Title: Ccp84Ae Ccp84Ae, Drosophila melanogaster

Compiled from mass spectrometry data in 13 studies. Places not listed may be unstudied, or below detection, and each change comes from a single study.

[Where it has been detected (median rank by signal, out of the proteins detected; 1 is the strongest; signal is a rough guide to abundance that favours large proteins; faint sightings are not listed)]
- trachea — no. 18 of 700 (1 study)
- female reproductive tract — no. 500 of 1700 (1 study)
- midgut — no. 800 of 2400 (1 study)
- male accessory gland — no. 960 of 1500 (1 study)
- head — no. 2100 of 4600 (2 studies, 2100 to 2200)
- flight muscle — no. 1500 of 2200 (1 study)
- testis — no. 3300 of 5700 (1 study)
- whole body — no. 3200 of 4900 (2 studies, 1800 to 4600)
- prepupa — no. 4600 of 6900 (1 study)

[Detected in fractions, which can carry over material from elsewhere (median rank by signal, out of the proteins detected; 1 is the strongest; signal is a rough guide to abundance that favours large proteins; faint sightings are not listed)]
- embryo, nuclear matrix — no. 360 of 1300 (1 study)

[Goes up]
- +2 h RPF vs 0 h RPF — midguts of w1118 Drosophila melanogaster animals — 1.6× (n=4)

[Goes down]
- heterozygous dilp1 mutation vs mtDNA mutator alone — whole third instar Drosophila melanogaster larvae — 1.6× (n=4)
- Lsp2 knockdown vs control — Drosophila melanogaster prepupae — 1.6× (n=6)

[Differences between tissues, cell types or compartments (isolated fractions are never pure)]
- jump muscle vs flight muscle — Drosophila melanogaster — 2.2× lower (n=2)